Title: Cricetulus griseus I79_010126, Histone H3.1t [G3HHM2]

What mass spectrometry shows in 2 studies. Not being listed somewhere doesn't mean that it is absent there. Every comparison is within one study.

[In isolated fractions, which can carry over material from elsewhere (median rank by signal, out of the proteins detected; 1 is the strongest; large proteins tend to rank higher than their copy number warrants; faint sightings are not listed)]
CHO cells, subcellular fractions pooled [rank 400 of 4600 (1 study)]

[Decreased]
late death phase vs logarithmic phase — CHO-K1 suspension cells from bioreactor cultures — 17-fold (n=2)

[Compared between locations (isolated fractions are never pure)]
small extracellular vesicles vs microvesicles, late death phase — Cricetulus griseus CHO-K1 cells — quantified only in MV late death (n=2)